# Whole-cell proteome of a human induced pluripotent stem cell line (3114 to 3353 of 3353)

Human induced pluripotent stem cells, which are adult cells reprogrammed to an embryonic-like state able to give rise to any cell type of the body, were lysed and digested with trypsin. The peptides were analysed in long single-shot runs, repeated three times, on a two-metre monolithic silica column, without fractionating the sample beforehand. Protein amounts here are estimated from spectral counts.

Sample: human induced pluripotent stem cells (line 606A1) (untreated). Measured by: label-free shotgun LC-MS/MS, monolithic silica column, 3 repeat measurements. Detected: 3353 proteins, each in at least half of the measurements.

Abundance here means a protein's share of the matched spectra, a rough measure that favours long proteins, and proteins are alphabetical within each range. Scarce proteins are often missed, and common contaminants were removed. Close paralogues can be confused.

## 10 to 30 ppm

| symbol | protein |
| --- | --- |
| AAK1 | AP2-associated protein kinase 1 |
| AAR2 | Protein AAR2 homolog |
| ABCF2 | ATP-binding cassette sub-family F member 2 |
| ABCF3 | ATP-binding cassette sub-family F member 3 |
| ACTR10 | Actin-related protein 10 |
| AFM | Afamin |
| AGO1 | Protein argonaute-1 |
| AIDA | Axin interactor, dorsalization-associated protein |
| AKAP9 | A-kinase anchor protein 9 |
| ANAPC2 | Anaphase-promoting complex subunit 2 |
| AP3S1 | AP-3 complex subunit sigma-1 |
| ARG2 | Arginase-2, mitochondrial |
| ARHGAP35 | Rho GTPase-activating protein 35 |
| ARHGEF16 | Rho guanine nucleotide exchange factor 16 |
| ARMCX3 | Armadillo repeat-containing X-linked protein 3 |
| ARSB | Arylsulfatase B |
| AS3MT | Arsenite methyltransferase |
| ASPM | Abnormal spindle-like microcephaly-associated protein |
| ATL3 | Atlastin-3 |
| ATXN2 | Ataxin-2 |
| BBS9 | Protein PTHB1 |
| BCAT2 | Branched-chain-amino-acid aminotransferase, mitochondrial |
| BCL7C | B-cell CLL/lymphoma 7 protein family member C |
| BLOC1S6 | Biogenesis of lysosome-related organelles complex 1 subunit 6 |
| BOD1 | Biorientation of chromosomes in cell division protein 1 |
| BROX | BRO1 domain-containing protein BROX |
| CAND2 | Cullin-associated NEDD8-dissociated protein 2 |
| CBFB | Core-binding factor subunit beta |
| CBL | E3 ubiquitin-protein ligase CBL |
| CCDC180 | Coiled-coil domain-containing protein 180 |
| CCNH | Cyclin-H |
| CD151 | CD151 antigen |
| CDC27 | Cell division cycle protein 27 homolog |
| CDC34 | Ubiquitin-conjugating enzyme E2 R1 |
| CDH2 | Cadherin-2 |
| CDK18 | Cyclin-dependent kinase 18 |
| CDR2 | Cerebellar degeneration-related protein 2 |
| CEP135 | Centrosomal protein of 135 kDa |
| CERS2 | Ceramide synthase 2 |
| CHD8 | Chromodomain-helicase-DNA-binding protein 8 |
| CIAO2A | Cytosolic iron-sulfur assembly component 2A |
| CLTB | Clathrin light chain B |
| CMTR1 | Cap-specific mRNA (nucleoside-2'-O-)-methyltransferase 1 |
| CORO1A | Coronin-1A |
| CORO7 | Coronin-7 |
| CPSF4 | Cleavage and polyadenylation specificity factor subunit 4 |
| CRCP | DNA-directed RNA polymerase III subunit RPC9 |
| CTNNAL1 | Alpha-catulin |
| CTSL | Procathepsin L |
| CTTNBP2NL | CTTNBP2 N-terminal-like protein |
| CUX1 | Protein CASP |
| DBR1 | Lariat debranching enzyme |
| DCTD | Deoxycytidylate deaminase |
| DCUN1D5 | DCN1-like protein 5 |
| DCX | Neuronal migration protein doublecortin |
| DDX31 | ATP-dependent DNA helicase DDX31 |
| DIDO1 | Death-inducer obliterator 1 |
| DIS3L2 | DIS3-like exonuclease 2 |
| DMXL1 | DmX-like protein 1 |
| DPH2 | 2-(3-amino-3-carboxypropyl)histidine synthase subunit 2 |
| ECT2 | Protein ECT2 |
| EHMT1 | Histone-lysine N-methyltransferase EHMT1 |
| EIF2B4 | Translation initiation factor eIF2B subunit delta |
| ELP4 | Elongator complex protein 4 |
| EPHX2 | Bifunctional epoxide hydrolase 2 |
| EPS15 | Epidermal growth factor receptor substrate 15 |
| ERAP1 | Endoplasmic reticulum aminopeptidase 1 |
| ERCC6L | DNA excision repair protein ERCC-6-like |
| ETHE1 | Persulfide dioxygenase ETHE1, mitochondrial |
| EXD2 | Exonuclease 3'-5' domain-containing protein 2 |
| FASTKD5 | FAST kinase domain-containing protein 5, mitochondrial |
| FECH | Ferrochelatase, mitochondrial |
| FGD4 | FYVE, RhoGEF and PH domain-containing protein 4 |
| FMR1 | Fragile X messenger ribonucleoprotein 1 |
| GADD45GIP1 | Large ribosomal subunit protein mL64 |
| GATB | Glutamyl-tRNA(Gln) amidotransferase subunit B, mitochondrial |
| GATC | Glutamyl-tRNA(Gln) amidotransferase subunit C, mitochondrial |
| GBE1 | 1,4-alpha-glucan-branching enzyme |
| GGA1 | ADP-ribosylation factor-binding protein GGA1 |
| GNB4 | Guanine nucleotide-binding protein subunit beta-4 |
| GOLGA4 | Golgin subfamily A member 4 |
| GOLGA5 | Golgin subfamily A member 5 |
| GPATCH4 | G patch domain-containing protein 4 |
| GRAMD1A | Protein Aster-A |
| GRN | Progranulin |
| GSDMD | Gasdermin-D |
| GSK3B | Glycogen synthase kinase-3 beta |
| GSPT2 | Eukaryotic peptide chain release factor GTP-binding subunit ERF3B |
| GTF2A2 | Transcription initiation factor IIA subunit 2 |
| GULP1 | PTB domain-containing engulfment adapter protein 1 |
| HAUS2 | HAUS augmin-like complex subunit 2 |
| HAUS6 | HAUS augmin-like complex subunit 6 |
| HERC1 | Probable E3 ubiquitin-protein ligase HERC1 |
| HGS | Hepatocyte growth factor-regulated tyrosine kinase substrate |
| HIKESHI | Protein Hikeshi |
| HOMER1 | Homer protein homolog 1 |
| HSF1 | Heat shock factor protein 1 |
| INTS1 | Integrator complex subunit 1 |
| INTS13 | Integrator complex subunit 13 |
| INTS8 | Integrator complex subunit 8 |
| ITPR2 | Inositol 1,4,5-trisphosphate-gated calcium channel ITPR2 |
| JMJD1C | Probable JmjC domain-containing histone demethylation protein 2C |
| KCMF1 | E3 ubiquitin-protein ligase KCMF1 |
| KDM5C | Lysine-specific demethylase 5C |
| KDM6A | Lysine-specific demethylase 6A |
| KDSR | 3-ketodihydrosphingosine reductase |
| KHDRBS3 | KH domain-containing, RNA-binding, signal transduction-associated protein 3 |
| KIF20B | Kinesin-like protein KIF20B |
| KIF3A | Kinesin-like protein KIF3A |
| LAMA5 | Laminin subunit alpha-5 |
| LDAH | Lipid droplet-associated hydrolase |
| LLGL2 | LLGL scribble cell polarity complex component 2 |
| MAEA | E3 ubiquitin-protein transferase MAEA |
| MAGED1 | Melanoma-associated antigen D1 |
| MAPK3 | Mitogen-activated protein kinase 3 |
| MAVS | Mitochondrial antiviral-signaling protein |
| MECP2 | Methyl-CpG-binding protein 2 |
| MED17 | Mediator of RNA polymerase II transcription subunit 17 |
| MED4 | Mediator of RNA polymerase II transcription subunit 4 |
| MGMT | Methylated-DNA--protein-cysteine methyltransferase |
| MICU1 | Calcium uptake protein 1, mitochondrial |
| MORC2 | ATPase MORC2 |
| MRPL42 | Large ribosomal subunit protein mL42 |
| MRPL53 | Large ribosomal subunit protein mL53 |
| MRPS12 | Small ribosomal subunit protein uS12m |
| MRPS26 | Small ribosomal subunit protein mS26 |
| MRPS28 | Small ribosomal subunit protein bS1m |
| MRS2 | Magnesium transporter MRS2 homolog, mitochondrial |
| MTMR12 | Myotubularin-related protein 12 |
| MTX3 | Metaxin-3 |
| N4BP2 | NEDD4-binding protein 2 |
| NAF1 | H/ACA ribonucleoprotein complex non-core subunit NAF1 |
| NBAS | NBAS subunit of NRZ tethering complex |
| NEDD4L | E3 ubiquitin-protein ligase NEDD4-like |
| NELFA | Negative elongation factor A |
| NF1 | Neurofibromin |
| NFS1 | Cysteine desulfurase |
| NFYB | Nuclear transcription factor Y subunit beta |
| NFYC | Nuclear transcription factor Y subunit gamma |
| NME3 | Nucleoside diphosphate kinase 3 |
| NOM1 | Nucleolar MIF4G domain-containing protein 1 |
| NSMCE3 | Non-structural maintenance of chromosomes element 3 homolog |
| NUBPL | Iron-sulfur cluster transfer protein NUBPL |
| NUDT12 | NAD-capped RNA hydrolase NUDT12 |
| ODR4 | Protein odr-4 homolog |
| OSBPL1A | Oxysterol-binding protein-related protein 1 |
| P3H3 | Prolyl 3-hydroxylase 3 |
| PACSIN3 | Protein kinase C and casein kinase substrate in neurons protein 3 |
| PARD3 | Partitioning defective 3 homolog |
| PARD6B | Partitioning defective 6 homolog beta |
| PAXX | Protein PAXX |
| PCYOX1L | Prenylcysteine oxidase 1-like |
| PCYT2 | Ethanolamine-phosphate cytidylyltransferase |
| PEF1 | Peflin |
| PEX19 | Peroxisomal biogenesis factor 19 |
| PHF14 | PHD finger protein 14 |
| PI4KA | Phosphatidylinositol 4-kinase alpha |
| PITPNA | Phosphatidylinositol transfer protein alpha isoform |
| PLXND1 | Plexin-D1 |
| PNISR | Arginine/serine-rich protein PNISR |
| PNPO | Pyridoxine-5'-phosphate oxidase |
| POFUT2 | GDP-fucose protein O-fucosyltransferase 2 |
| POGLUT1 | Protein O-glucosyltransferase 1 |
| POLE | DNA polymerase epsilon catalytic subunit A |
| PON2 | Serum paraoxonase/arylesterase 2 |
| POP7 | Ribonuclease P protein subunit p20 |
| PPFIA1 | Liprin-alpha-1 |
| PPM1F | Protein phosphatase 1F |
| PPP4R1 | Serine/threonine-protein phosphatase 4 regulatory subunit 1 |
| PRKAR2B | cAMP-dependent protein kinase type II-beta regulatory subunit |
| PRPF39 | Pre-mRNA-processing factor 39 |
| PUM2 | Pumilio homolog 2 |
| RAB1B | Ras-related protein Rab-1B |
| RAD18 | E3 ubiquitin-protein ligase RAD18 |
| RALGAPA1 | Ral GTPase-activating protein subunit alpha-1 |
| RALGAPB | Ral GTPase-activating protein subunit beta |
| RBMX2 | RNA-binding motif protein, X-linked 2 |
| RER1 | Protein RER1 |
| RHOT1 | Mitochondrial Rho GTPase 1 |
| RIC8A | Chaperone Ric-8A |
| RINT1 | RAD50-interacting protein 1 |
| RIOK2 | Serine/threonine-protein kinase RIO2 |
| RMDN3 | Regulator of microtubule dynamics protein 3 |
| RNF213 | E3 ubiquitin-protein ligase RNF213 |
| RPE | Ribulose-phosphate 3-epimerase |
| RRP15 | RRP15-like protein |
| SBNO1 | Protein strawberry notch homolog 1 |
| SCAF4 | SR-related and CTD-associated factor 4 |
| SEC61A2 | Protein transport protein Sec61 subunit alpha isoform 2 |
| SH3BP4 | SH3 domain-binding protein 4 |
| SHPK | Sedoheptulokinase |
| SHROOM2 | Protein Shroom2 |
| SHTN1 | Shootin-1 |
| SLC39A14 | Metal cation symporter ZIP14 |
| SMAD5 | Mothers against decapentaplegic homolog 5 |
| SMAP | Small acidic protein |
| SMC6 | Structural maintenance of chromosomes protein 6 |
| SPART | Spartin |
| STX16 | Syntaxin-16 |
| STX3 | Syntaxin-3 |
| STX4 | Syntaxin-4 |
| STX5 | Syntaxin-5 |
| STX6 | Syntaxin-6 |
| SUGP1 | SURP and G-patch domain-containing protein 1 |
| SUN2 | SUN domain-containing protein 2 |
| SUPT4H1 | Transcription elongation factor SPT4 |
| TAF6 | Transcription initiation factor TFIID subunit 6 |
| TBC1D13 | TBC1 domain family member 13 |
| TBC1D23 | TBC1 domain family member 23 |
| TBP | TATA-box-binding protein |
| TFIP11 | Tuftelin-interacting protein 11 |
| TIMM10 | Mitochondrial import inner membrane translocase subunit Tim10 |
| TIPRL | TIP41-like protein |
| TMED5 | Transmembrane emp24 domain-containing protein 5 |
| TMEM209 | Transmembrane protein 209 |
| TMEM230 | Transmembrane protein 230 |
| TRABD | TraB domain-containing protein |
| TRIM27 | Zinc finger protein RFP |
| TRIM56 | E3 ubiquitin-protein ligase TRIM56 |
| TSC2 | Tuberin |
| TTC4 | Tetratricopeptide repeat protein 4 |
| TUBGCP2 | Gamma-tubulin complex component 2 |
| UBAC2 | Ubiquitin-associated domain-containing protein 2 |
| URI1 | Unconventional prefoldin RPB5 interactor 1 |
| USP19 | Ubiquitin carboxyl-terminal hydrolase 19 |
| USP47 | Ubiquitin carboxyl-terminal hydrolase 47 |
| UTP25 | U3 small nucleolar RNA-associated protein 25 homolog |
| VPS53 | Vacuolar protein sorting-associated protein 53 homolog |
| WBP2 | WW domain-binding protein 2 |
| WDR26 | WD repeat-containing protein 26 |
| WDR45B | WD repeat domain phosphoinositide-interacting protein 3 |
| WIZ | Protein Wiz |
| XXYLT1 | Xyloside xylosyltransferase 1 |
| YIPF4 | Protein YIPF4 |
| YTHDC2 | 3'-5' RNA helicase YTHDC2 |
| ZC3H13 | Zinc finger CCCH domain-containing protein 13 |
| ZC3H7B | Zinc finger CCCH domain-containing protein 7B |
| ZDHHC13 | Palmitoyltransferase ZDHHC13 |
| ZFPL1 | Zinc finger protein-like 1 |
| ZMYM1 | Zinc finger MYM-type protein 1 |